## NECTIN1 – Nectin-1, Homo sapiens (entries 1 to 184 of 369)

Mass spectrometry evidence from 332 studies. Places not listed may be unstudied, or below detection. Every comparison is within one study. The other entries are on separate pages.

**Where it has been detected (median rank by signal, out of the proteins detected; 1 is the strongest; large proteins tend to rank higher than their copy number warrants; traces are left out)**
temporal artery	rank 430 of 4200 (1 study)
temporal cortex	rank 610 of 4800 (2 studies, 600 to 610)
occipital artery	rank 570 of 4200 (1 study)
esophageal epithelium	rank 530 of 2500 (1 study)
premotor cortex	rank 650 of 3700 (1 study)
blood plasma	rank 320 of 740 (2 studies, 120 to 530)
cerebral cortex	rank 890 of 5500 (5 studies, 530 to 940)
urine	rank 510 of 1700 (8 studies, middle half 430 to 630)
motor cortex	rank 690 of 3000 (1 study)
frontal cortex	rank 840 of 4100 (3 studies, 630 to 2900)
high-grade glioma	rank 910 of 4600 (1 study)
cerebrospinal fluid	rank 420 of 960 (18 studies, middle half 350 to 460)
aqueous humor	rank 550 of 1500 (2 studies, 340 to 760)
middle temporal gyrus	rank 840 of 3200 (1 study)
LP-1 cells	rank 1300 of 8100 (1 study)
SCC-25 cells	rank 860 of 3300 (1 study)
AMO-1 cells	rank 1200 of 5300 (1 study)
occipital cortex	rank 1000 of 3800 (1 study)
OPM-2 cells	rank 1600 of 8100 (1 study)
prefrontal cortex	rank 1200 of 4900 (2 studies, 810 to 1700)
sensorimotor cortex	rank 1000 of 3200 (1 study)
COR-L24 cells	rank 1700 of 8500 (1 study)
hippocampus	rank 1200 of 4100 (4 studies, 880 to 1800)
entorhinal cortex	rank 1300 of 4800 (1 study)
hippocampal graft (Homo sapiens with Mus musculus)	rank 1700 of 7600 (1 study)
N/TERT-1 keratinocytes	rank 1600 of 6900 (1 study)
RT-112 cells	rank 990 of 2600 (1 study)
perirhinal cortex	rank 1400 of 4900 (1 study)
CA1 region of hippocampus	rank 1500 of 5300 (1 study)
medulla oblongata	rank 1100 of 2900 (1 study)
blood	rank 1300 of 3400 (1 study)
colon goblet cells	rank 1800 of 6800 (1 study)
oral squamous cell carcinoma	rank 1500 of 4600 (1 study)
esophagus	rank 1300 of 3400 (3 studies, 1200 to 2200)
white matter	rank 1400 of 3600 (3 studies, 1100 to 2200)
BeWo b30 cells	rank 1600 of 4000 (1 study)
skin	rank 1500 of 3700 (5 studies, 380 to 3400)
epidermis	rank 1300 of 2600 (1 study)
SK-N-BE(2)-C cells	rank 1800 of 4700 (1 study)
brain	rank 1800 of 4500 (4 studies, 910 to 3200)
tumor interstitial fluid	rank 1300 of 2200 (1 study)
colon organoids	rank 2300 of 7500 (1 study)
iPSC-derived cortical neurons	rank 2000 of 5500 (2 studies, 1500 to 2500)
choroid plexus organoids	rank 2200 of 6300 (1 study)
HSC-6 cells	rank 1600 of 3200 (1 study)
substantia nigra	rank 2000 of 5000 (2 studies, 1500 to 2600)
KG-1a cells	rank 2200 of 6000 (1 study)
HL-60 cells	rank 1800 of 3800 (3 studies, 1200 to 2200)
HBEC3-KT cells	rank 2000 of 4600 (1 study)
SCaBER cells	rank 2200 of 5400 (1 study)
RPMI-8226 cells	rank 2300 of 6200 (2 studies, 2200 to 2500)
HaCaT cells	rank 2300 of 5800 (5 studies, 1000 to 4600)
brainstem	rank 1900 of 4000 (1 study)
urinary bladder	rank 2100 of 4600 (1 study)
Kasumi-1 cells	rank 2100 of 4500 (1 study)
pancreatic islets	rank 2600 of 6900 (1 study)
head and neck squamous cell carcinoma tumor	rank 3000 of 9200 (1 study)
prostate cancer cells	rank 2900 of 8400 (2 studies, 2100 to 3600)
glioblastoma tumor	rank 1800 of 3100 (1 study)
SKM-1 cells	rank 2500 of 6000 (1 study)
cortical organoids	rank 2400 of 5400 (2 studies, 1500 to 3200)
bronchial epithelial cells	rank 2400 of 5500 (1 study)
MV4-11 cells	rank 2400 of 5600 (2 studies, 820 to 4000)
epidermis of skin equivalent	rank 2000 of 3700 (1 study)
midbrain organoids	rank 2200 of 4400 (2 studies, 1300 to 3000)
bronchial epithelial cells (Homo sapiens with Severe acute respiratory syndrome-related coronavirus)	rank 2400 of 5400 (1 study)
cerebellum	rank 2000 of 3500 (4 studies, 770 to 2400)
HBLAK cells	rank 1700 of 2400 (1 study)
induced neurons	rank 3000 of 8100 (2 studies, 2300 to 3800)
NCI-H292 cells	rank 2600 of 6000 (1 study)
iPSC-derived neural cells	rank 3100 of 8300 (1 study)
MM.1S cells	rank 2800 of 6800 (5 studies, 1600 to 5600)
U937 cells	rank 2300 of 4600 (2 studies, 1400 to 3300)
hematopoietic stem cells	rank 2000 of 3500 (1 study)
alveolar type 2 epithelial cells	rank 1800 of 2600 (1 study)
SK-N-BE(2) cells	rank 2900 of 6800 (2 studies, 2000 to 3800)
induced hepatocytes	rank 2700 of 5900 (1 study)
prostate tumor orthograft (Homo sapiens with Mus musculus)	rank 2000 of 3000 (1 study)
keratinocytes	rank 2300 of 4200 (3 studies, 1100 to 2400)
T47D cells	rank 2800 of 5900 (3 studies, 2000 to 3700)
BE(2)-C cells	rank 2700 of 5400 (2 studies, 2400 to 3000)
SEM cells	rank 3300 of 8100 (1 study)
ME-1 cells	rank 2800 of 5800 (1 study)
LOUCY cells	rank 2200 of 3600 (1 study)
LNCaP cells	rank 3500 of 8800 (1 study)
skin organoid epidermis	rank 3200 of 7100 (1 study)
olfactory bulb	rank 2200 of 3300 (1 study)
SK-BR-3 cells	rank 2900 of 5700 (2 studies, 2000 to 3700)
cerebral organoids	rank 3100 of 6500 (6 studies, 1800 to 3500)
U2OS cells	rank 3400 of 7700 (2 studies, 3000 to 3900)
colon	rank 2600 of 4400 (1 study)
PeTa cells	rank 2400 of 3700 (1 study)
lung endothelial cells	rank 3700 of 8500 (1 study)
cardiac organoids	rank 2500 of 3900 (1 study)
neural stem cells	rank 3700 of 8400 (2 studies, 3400 to 3900)
organotypic epidermis	rank 3300 of 6700 (1 study)
medulloblastoma	rank 3700 of 8200 (1 study)
iPSC-derived neuronal cells	rank 3600 of 7600 (1 study)
medulloblastoma tumor	rank 3700 of 8300 (1 study)
dentate gyrus	rank 2900 of 4900 (1 study)
SW1990 cells	rank 3400 of 7000 (1 study)
CuFi-5 cells	rank 2500 of 3700 (1 study)
bronchial epithelial cells (Homo sapiens with Severe acute respiratory syndrome coronavirus 2)	rank 3000 of 5400 (1 study)
kidney organoids	rank 2700 of 4200 (1 study)
pluripotent stem cell-derived neurons	rank 2700 of 4100 (1 study)
iPSC-derived cardiomyocytes	rank 4400 of 11000 (1 study)
pancreas	rank 3100 of 5500 (2 studies, 2400 to 3800)
kidney endothelial cells	rank 3900 of 8500 (1 study)
transplanted colon organoids	rank 2900 of 4700 (1 study)
embryonic stem cells	rank 3600 of 7100 (6 studies, 1600 to 5200)
TT cells	rank 3800 of 8100 (1 study)
hESC-derived organoids	rank 3600 of 7200 (1 study)
embryoid bodies	rank 4200 of 9500 (1 study)
neural progenitor cells	rank 3700 of 7500 (2 studies, 2900 to 4500)
HPNE cells	rank 3000 of 4900 (1 study)
KYSE-270 cells	rank 3900 of 8300 (1 study)
MCF10A cells	rank 3600 of 6800 (6 studies, 1300 to 6300)
gastric cancer cell lines	rank 3800 of 7500 (1 study)
A431 cells	rank 3900 of 8000 (2 studies, 2400 to 5400)
OCI-AML3 cells	rank 2900 of 4300 (1 study)
colorectal tumor	rank 4400 of 10000 (1 study)
iPSC-derived retinal pigment epithelium	rank 3900 of 7600 (1 study)
ovarian tumor	rank 3600 of 6400 (1 study)
induced pluripotent stem cells	rank 4000 of 7900 (12 studies, middle half 3200 to 4200)
iPSC-derived midbrain dopaminergic neurons	rank 3700 of 6800 (2 studies, 2900 to 4500)
exocrine pancreas	rank 3700 of 6700 (1 study)
NCI-H1568 cells	rank 3800 of 7200 (1 study)
brain endothelial cells	rank 4200 of 8500 (1 study)
HaCaT cells (Homo sapiens with Human alphaherpesvirus 1)	rank 3500 of 5800 (1 study)
iPSC-derived cardiomyocyte differentiation culture	rank 3000 of 4400 (1 study)
aortic endothelial cells	rank 4300 of 8600 (1 study)
JJN-3 cells	rank 4300 of 8400 (1 study)
MDA-MB-468 cells	rank 4200 of 8200 (2 studies, 3400 to 5000)
MDA-MB-231 cells	rank 4000 of 7000 (1 study)
OE33 cells	rank 3500 of 5500 (1 study)
stem cell-derived cerebral organoids	rank 3600 of 5600 (1 study)
cardiac endothelial cells	rank 4400 of 8400 (1 study)
22Rv1 cells	rank 3900 of 6300 (4 studies, 2200 to 4700)
lung tumor	rank 4000 of 6800 (2 studies, 3800 to 4200)
Merkel cell carcinoma xenograft tumor (Homo sapiens with Mus musculus)	rank 5000 of 11000 (1 study)
urothelial cells	rank 4200 of 7500 (1 study)
PC-3 cells	rank 4500 of 8300 (2 studies, 3600 to 5300)
brain organoids (Homo sapiens with Oropouche virus)	rank 3500 of 5200 (1 study)
MCF-7 cells	rank 4300 of 7600 (12 studies, middle half 3400 to 4800)
jejunal mucosa	rank 4000 of 6400 (1 study)
BT-474 cells	rank 3800 of 5800 (2 studies, 3700 to 3800)
urothelial cells (Homo sapiens with BK polyomavirus)	rank 4300 of 7500 (1 study)
OV231 cells	rank 4200 of 7200 (1 study)
BT-549 cells	rank 4200 of 7000 (1 study)
HEK293 cells	rank 4100 of 6800 (2 studies, 3300 to 4900)
pelvis bone marrow	rank 3700 of 5500 (1 study)
Jurkat cells	rank 4100 of 6500 (3 studies, 2400 to 4100)
vertebra bone marrow	rank 3800 of 5400 (1 study)
jejunal enteroids	rank 4200 of 6700 (1 study)
A2780 cells	rank 4500 of 7600 (2 studies, 4400 to 4600)
iPSC-derived dopaminergic neurons	rank 4800 of 8800 (1 study)
HMy2.C1R cells	rank 4600 of 7700 (1 study)
patient-derived tumoroids	rank 4300 of 6600 (1 study)
UT-7 cells	rank 4000 of 5900 (1 study)
SH-SY5Y cells	rank 4600 of 7500 (9 studies, middle half 3600 to 4800)
SW1463 cells	rank 4900 of 8600 (1 study)
prostate cancer organoids	rank 4500 of 7100 (1 study)
liver endothelial cells	rank 5000 of 8400 (1 study)
GP2d cells	rank 4400 of 6700 (1 study)
enteroids	rank 4300 of 6300 (1 study)
LNCaP AI cells	rank 4600 of 6700 (1 study)
SW620 cells	rank 4800 of 7300 (2 studies, 4700 to 4900)
foreskin fibroblasts	rank 5300 of 9000 (1 study)
HUVEC	rank 5300 of 8900 (2 studies, 4800 to 5800)
HEK293T cells	rank 5200 of 8300 (4 studies, 3900 to 7000)
NCI-H929 cells	rank 5300 of 8500 (1 study)
SW480 cells	rank 5200 of 8200 (2 studies, 4500 to 5900)
SU.86.86 cells	rank 5100 of 7900 (1 study)
blood outgrowth endothelial cells	rank 5300 of 8300 (1 study)
NCI-H1975 cells	rank 5200 of 7900 (1 study)
pancreatic tumor	rank 5200 of 7600 (1 study)
BT-20 cells	rank 5400 of 8100 (1 study)
NCI-H660 cells	rank 5800 of 9500 (1 study)
Huh7 cells	rank 6400 of 11000 (1 study)
trophectoderm-like cells	rank 5800 of 8600 (1 study)
LS180 cells	rank 6700 of 11000 (1 study)
SNU-C5 cells (Homo sapiens with Escherichia coli)	rank 6300 of 9100 (1 study)
1321N1 cells	rank 6900 of 11000 (1 study)

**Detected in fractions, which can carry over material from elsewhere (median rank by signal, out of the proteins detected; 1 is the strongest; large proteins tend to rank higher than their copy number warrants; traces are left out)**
HaCaT cells, cell surface	rank 28 of 1100 (1 study)